Toxoplasma gondii TGGT1_280600 (putative histidyl-tRNA synthetase (HisRS)) [S7W2N3]

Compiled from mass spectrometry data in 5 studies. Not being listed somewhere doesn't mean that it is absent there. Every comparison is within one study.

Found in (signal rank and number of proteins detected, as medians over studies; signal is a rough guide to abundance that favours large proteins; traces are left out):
- tachyzoites; #210 of 4400 (3 studies, 98 to 210)
- cultured cells; #240 of 2600 (1 study)

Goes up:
- Toxoplasma gondii infection vs uninfected — cultured human cells — quantified only in infected (n=6)